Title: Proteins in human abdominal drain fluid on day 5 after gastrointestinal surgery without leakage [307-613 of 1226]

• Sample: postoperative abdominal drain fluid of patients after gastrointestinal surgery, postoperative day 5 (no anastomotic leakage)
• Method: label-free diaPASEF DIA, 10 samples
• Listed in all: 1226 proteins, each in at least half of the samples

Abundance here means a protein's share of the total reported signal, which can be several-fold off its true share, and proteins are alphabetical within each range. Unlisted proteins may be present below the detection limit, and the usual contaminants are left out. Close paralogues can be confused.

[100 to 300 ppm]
• ABI3BP, Target of Nesh-SH3
• ACTBL2, Beta-actin-like protein 2
• ACTN1, Alpha-actinin-1
• ACTN4, Alpha-actinin-4
• ACTR3, Actin-related protein 3
• AHCY, Adenosylhomocysteinase
• AHNAK, Neuroblast differentiation-associated protein AHNAK
• ANXA2, Annexin A2
• ANXA3, Annexin A3
• ANXA5, Annexin A5
• APMAP, Adipocyte plasma membrane-associated protein
• ARF4/ARF5, ADP-ribosylation factor 4
• ARHGDIA, Rho GDP-dissociation inhibitor 1
• ARPC1B, Actin-related protein 2/3 complex subunit 1B
• ARPC3, Actin-related protein 2/3 complex subunit 3
• BLVRB, Flavin reductase (NADPH)
• BPGM, Bisphosphoglycerate mutase
• BPI, Bactericidal permeability-increasing protein
• CALR, Calreticulin
• CAPG, Macrophage-capping protein
• CAPN1, Calpain-1 catalytic subunit
• CAPN2, Calpain-2 catalytic subunit
• CAPZB, F-actin-capping protein subunit beta
• CD248, Endosialin
• CD44, CD44 antigen
• CDH5, Cadherin-5
• CETP, Cholesteryl ester transfer protein
• CHI3L1, Chitinase-3-like protein 1
• CLTC, Clathrin heavy chain 1
• CNDP1, Beta-Ala-His dipeptidase
• COL6A1, Collagen alpha-1(VI) chain
• COMP, Cartilage oligomeric matrix protein
• COTL1, Coactosin-like protein
• CRTAC1, Cartilage acidic protein 1
• CSF1R, Macrophage colony-stimulating factor 1 receptor
• CSTB, Cystatin-B
• CTSD, Cathepsin D
• EEF2, Elongation factor 2
• EFHD2, EF-hand domain-containing protein D2
• EZR, Ezrin
• FCGR3A, Low affinity immunoglobulin gamma Fc region receptor III-A
• FCN2, Ficolin-2
• FERMT3, Fermitin family homolog 3
• FSTL1, Follistatin-related protein 1
• G6PD, Glucose-6-phosphate 1-dehydrogenase
• GDI2, Rab GDP dissociation inhibitor beta
• GGH, Gamma-glutamyl hydrolase
• GNAI2, Guanine nucleotide-binding protein G(i) subunit alpha-2
• GSR, Glutathione reductase, mitochondrial
• GYG1, Glycogenin-1
• HGFAC, Hepatocyte growth factor activator serine protease
• HK3, Hexokinase-3
• HMGB1, High mobility group protein B1
• HMGB2, High mobility group protein B2
• HNRNPA2B1, Heterogeneous nuclear ribonucleoproteins A2/B1
• HSP90AA1, Heat shock protein HSP 90-alpha
• HSP90B1, Endoplasmin
• HSPA5, Endoplasmic reticulum chaperone BiP
• HSPG2, Basement membrane-specific heparan sulfate proteoglycan core protein
• IGFBP2, Insulin-like growth factor-binding protein 2
• IGFBP3, Insulin-like growth factor-binding protein 3
• IGFBP4, Insulin-like growth factor-binding protein 4
• IGFBP6, Insulin-like growth factor-binding protein 6
• IGHV1-3, Immunoglobulin heavy variable 1-3
• IGHV1-45, Immunoglobulin heavy variable 1-45
• IGHV2-5, Immunoglobulin heavy variable 2-5
• IGKV1-16, Immunoglobulin kappa variable 1-16
• IGLC7, Immunoglobulin lambda constant 7
• IGLV1-36, Immunoglobulin lambda variable 1-36
• IGLV3-25, Immunoglobulin lambda variable 3-25
• IGLV3-27, Immunoglobulin lambda variable 3-27
• IGLV5-45, Immunoglobulin lambda variable 5-45
• ITGAM, Integrin alpha-M
• LAMP2, Lysosome-associated membrane glycoprotein 2
• LTA4H, Leukotriene A-4 hydrolase
• MACROH2A1, Core histone macro-H2A.1
• MASP1, Mannan-binding lectin serine protease 1
• MASP2, Mannan-binding lectin serine protease 2
• MDH1, Malate dehydrogenase, cytoplasmic
• MMP2, 72 kDa type IV collagenase
• MST1, Hepatocyte growth factor-like protein
• MYL12B/MYL12A, Myosin regulatory light chain 12B
• NAMPT, Nicotinamide phosphoribosyltransferase
• NCF1B/NCF1, Putative neutrophil cytosol factor 1B
• NME1/NME2, Nucleoside diphosphate kinase A
• OAF, Out at first protein homolog
• OGN, Mimecan
• OLFM4, Olfactomedin-4
• P4HB, Protein disulfide-isomerase
• PARK7, Parkinson disease protein 7
• PCBP1, Poly(rC)-binding protein 1
• PGAM2/PGAM1, Phosphoglycerate mutase 2
• PIGR, Polymeric immunoglobulin receptor
• PNP, Purine nucleoside phosphorylase
• POSTN, Periostin
• PPIB, Peptidyl-prolyl cis-trans isomerase B
• PRDX1, Peroxiredoxin-1
• PROZ, Vitamin K-dependent protein Z
• PSMA1, Proteasome subunit alpha type-1
• PSMA7, Proteasome subunit alpha type-7
• PSME1, Proteasome activator complex subunit 1
• PTGDS, Prostaglandin-H2 D-isomerase
• PYGL, Glycogen phosphorylase, liver form
• PZP, Pregnancy zone protein
• RAB5A/RAB5C/RAB5B, Ras-related protein Rab-5A
• RAB6A/RAB6B, Ras-related protein Rab-6A
• RAB7A, Ras-related protein Rab-7a
• RAN, GTP-binding nuclear protein Ran
• RAP1B/RAP1A, Ras-related protein Rap-1b
• RNASE1, Ribonuclease pancreatic
• S100A12, Protein S100-A12
• SAA2, Serum amyloid A-2 protein
• SELENBP1, Methanethiol oxidase
• SELL, L-selectin
• SPARC, SPARC
• TAGLN2, Transgelin-2
• THBS1, Thrombospondin-1
• TUBB4B, Tubulin beta-4B chain
• VCL, Vinculin
• VCP, Transitional endoplasmic reticulum ATPase
• VSIG4, V-set and immunoglobulin domain-containing protein 4
• YWHAG, 14-3-3 protein gamma

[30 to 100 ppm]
• ABCB9, ABC-type oligopeptide transporter ABCB9
• ACLY, ATP-citrate synthase
• ACP1, Low molecular weight phosphotyrosine protein phosphatase
• ADSS2, Adenylosuccinate synthetase isozyme 2
• AIF1, Allograft inflammatory factor 1
• AK1, Adenylate kinase isoenzyme 1
• AK2, Adenylate kinase 2, mitochondrial
• ALAD, Delta-aminolevulinic acid dehydratase
• ALDOB, Fructose-bisphosphate aldolase B
• ALOX5AP, Arachidonate 5-lipoxygenase-activating protein
• ANG, Angiogenin
• ANK1, Ankyrin-1
• ANPEP, Aminopeptidase N
• ANXA6, Annexin A6
• APEX1, DNA repair nuclease/redox regulator APEX1
• ARF5, ADP-ribosylation factor 5
• ARG1, Arginase-1
• ARHGAP1, Rho GTPase-activating protein 1
• BASP1, Brain acid soluble protein 1
• BLVRA, Biliverdin reductase A
• BST1, ADP-ribosyl cyclase/cyclic ADP-ribose hydrolase 2
• CAPZA1, F-actin-capping protein subunit alpha-1
• CCL18, C-C motif chemokine 18
• CCT8, T-complex protein 1 subunit theta
• CD93, Complement component C1q receptor
• CDC42, Cell division control protein 42 homolog
• CHIT1, Chitotriosidase-1
• CHL1, Neural cell adhesion molecule L1-like protein
• CILP, Cartilage intermediate layer protein 1
• CNN2, Calponin-2
• COL12A1, Collagen alpha-1(XII) chain
• COL18A1, Collagen alpha-1(XVIII) chain
• COL5A1, Collagen alpha-1(V) chain
• COL5A2, Collagen alpha-2(V) chain
• COL6A2, Collagen alpha-2(VI) chain
• CRISP3, Cysteine-rich secretory protein 3
• CS, Citrate synthase, mitochondrial
• CTBS, Di-N-acetylchitobiase
• CTSC, Dipeptidyl peptidase 1
• CTSS, Cathepsin S
• CTSZ, Cathepsin Z
• CYBB, NADPH oxidase 2
• CYRIB, CYFIP-related Rac1 interactor B
• DDT, D-dopachrome decarboxylase
• DDX5/DDX17, Probable ATP-dependent RNA helicase DDX5
• DPYSL2, Dihydropyrimidinase-related protein 2
• EEF1G, Elongation factor 1-gamma
• EHD1, EH domain-containing protein 1
• EIF5A, Eukaryotic translation initiation factor 5A-1
• EMILIN2, EMILIN-2
• ENPP2, Autotaxin
• EPB42, Protein 4.2
• ESD, S-formylglutathione hydrolase
• F13A1, Coagulation factor XIII A chain
• F5, Coagulation factor V
• FABP4, Fatty acid-binding protein, adipocyte
• FAH, Fumarylacetoacetase
• FCGR3B/FCGR3A, Low affinity immunoglobulin gamma Fc region receptor III-B
• FKBP1A, Peptidyl-prolyl cis-trans isomerase FKBP1A
• GLIPR2, Golgi-associated plant pathogenesis-related protein 1
• GLOD4, Glyoxalase domain-containing protein 4
• GMFG, Glia maturation factor gamma
• GNPTG, N-acetylglucosamine-1-phosphotransferase subunit gamma
• GPX1, Glutathione peroxidase 1
• GSS, Glutathione synthetase
• H1-10, Histone H1.10
• H2AZ1/H2AZ2, Histone H2A.Z
• H3C1/H3-3A/H3-4/…, Histone H3.1
• HDGF, Hepatoma-derived growth factor
• HNRNPA1, Heterogeneous nuclear ribonucleoprotein A1
• HNRNPC, Heterogeneous nuclear ribonucleoproteins C1/C2
• HNRNPD, Heterogeneous nuclear ribonucleoprotein D0
• HNRNPL, Heterogeneous nuclear ribonucleoprotein L
• HNRNPU, Heterogeneous nuclear ribonucleoprotein U
• IDH1, Isocitrate dehydrogenase [NADP] cytoplasmic
• IGF2, Insulin-like growth factor 2
• IGF2R, Cation-independent mannose-6-phosphate receptor
• IGFBP7, Insulin-like growth factor-binding protein 7
• IGHV3-73, Immunoglobulin heavy variable 3-73
• IGHV3OR15-7, Immunoglobulin heavy variable 3/OR15-7 (pseudogene)
• IGHV4-4, Immunoglobulin heavy variable 4-4
• IGKV1-27, Immunoglobulin kappa variable 1-27
• IGKV1-8, Immunoglobulin kappa variable 1-8
• IGKV1D-16, Immunoglobulin kappa variable 1D-16
• IGKV1D-8, Immunoglobulin kappa variable 1D-8
• IGKV2-40/IGKV2D-40, Immunoglobulin kappa variable 2-40
• IGKV2D-29, Immunoglobulin kappa variable 2D-29
• IGKV2D-30, Immunoglobulin kappa variable 2D-30
• IGLV3-1, Immunoglobulin lambda variable 3-1
• IGLV6-57, Immunoglobulin lambda variable 6-57
• IL1RAP, Interleukin-1 receptor accessory protein
• IQGAP1, Ras GTPase-activating-like protein IQGAP1
• ITLN1, Intelectin-1
• LASP1, LIM and SH3 domain protein 1
• LCAT, Phosphatidylcholine-sterol acyltransferase
• LGALS1, Galectin-1
• LGALS3, Galectin-3
• LMNA, Prelamin-A/C
• LMNB1, Lamin-B1
• LYPLA1, Acyl-protein thioesterase 1
• MAN1A1, Mannosyl-oligosaccharide 1,2-alpha-mannosidase IA
• MCAM, Cell surface glycoprotein MUC18
• MDH2, Malate dehydrogenase, mitochondrial
• MINPP1, Multiple inositol polyphosphate phosphatase 1
• MYO15B, Unconventional myosin-XVB
• NAGK, N-acetyl-D-glucosamine kinase
• NAPRT, Nicotinate phosphoribosyltransferase
• NCF2, Neutrophil cytosol factor 2
• NCL, Nucleolin
• NPC2, NPC intracellular cholesterol transporter 2
• NRP1, Neuropilin-1
• OLFM1, Noelin
• PA2G4, Proliferation-associated protein 2G4
• PADI4, Protein-arginine deiminase type-4
• PCYOX1, Prenylcysteine oxidase 1
• PDIA3, Protein disulfide-isomerase A3
• PEBP1, Phosphatidylethanolamine-binding protein 1
• PEPD, Xaa-Pro dipeptidase
• PGAM1, Phosphoglycerate mutase 1
• PGM1, Phosphoglucomutase-1
• PGM2, Phosphopentomutase
• PI16, Peptidase inhibitor 16
• PLXDC2, Plexin domain-containing protein 2
• PPP3CA, Protein phosphatase 3 catalytic subunit alpha
• PRG3, Proteoglycan 3
• PRKCSH, Glucosidase 2 subunit beta
• PROC, Vitamin K-dependent protein C
• PROCR, Endothelial protein C receptor
• PSMA3, Proteasome subunit alpha type-3
• PSMA4, Proteasome subunit alpha type-4
• PSMA6, Proteasome subunit alpha type-6
• PSMB1, Proteasome subunit beta type-1
• PSMB2, Proteasome subunit beta type-2
• PSME2, Proteasome activator complex subunit 2
• PTPN6, Tyrosine-protein phosphatase non-receptor type 6
• PTPRC, Receptor-type tyrosine-protein phosphatase C
• PTX3, Pentraxin-related protein PTX3
• PYCARD, Apoptosis-associated speck-like protein containing a CARD
• RAB11B, Ras-related protein Rab-11B
• RAC1, Ras-related C3 botulinum toxin substrate 1
• RACK1, Small ribosomal subunit protein RACK1
• RETN, Resistin
• RNH1, Ribonuclease inhibitor
• RNPEP, Aminopeptidase B
• RPS15A, Small ribosomal subunit protein uS8
• RPS3, Small ribosomal subunit protein uS3
• S100A11, Protein S100-A11
• S100P, Protein S100-P
• SAMHD1, Deoxynucleoside triphosphate triphosphohydrolase SAMHD1
• SERPINB10, Serpin B10
• SERPINB2, Plasminogen activator inhibitor 2
• SERPINE1, Plasminogen activator inhibitor 1
• SH3BGRL, Adapter SH3BGRL
• SLC2A1, Solute carrier family 2, facilitated glucose transporter member 1
• SOD1, Superoxide dismutase [Cu-Zn]
• SOD2, Superoxide dismutase [Mn], mitochondrial
• SPARCL1, SPARC-like protein 1
• SPON1, Spondin-1
• SPTA1, Spectrin alpha chain, erythrocytic 1
• SPTB, Spectrin beta chain, erythrocytic
• SPTBN1, Spectrin beta chain, non-erythrocytic 1
• ST13, Hsc70-interacting protein
• STIP1, Stress-induced-phosphoprotein 1
• STOM, Stomatin
• STXBP2, Syntaxin-binding protein 2
• SUMO2, Small ubiquitin-related modifier 2
• SVEP1, Sushi, von Willebrand factor type A, EGF and pentraxin domain-containing protein 1
• TFRC, Transferrin receptor protein 1
• TLN1, Talin-1
• TNXB, Tenascin-X
• TPM3, Tropomyosin alpha-3 chain
• TUBA4A, Tubulin alpha-4A chain
• TUBB, Tubulin beta chain
• TYMP, Thymidine phosphorylase
• UBA1, Ubiquitin-like modifier-activating enzyme 1
• UBE2N, Ubiquitin-conjugating enzyme E2 N
• UBE2V1/UBE2V2, Ubiquitin-conjugating enzyme E2 variant 1
• UGP2, UTP--glucose-1-phosphate uridylyltransferase
• VASN, Vasorin
• VASP, Vasodilator-stimulated phosphoprotein
• VAT1, Synaptic vesicle membrane protein VAT-1 homolog
• VNN1, Pantetheinase
• VPS35, Vacuolar protein sorting-associated protein 35
• XRCC5, X-ray repair cross-complementing protein 5
• YWHAH, 14-3-3 protein eta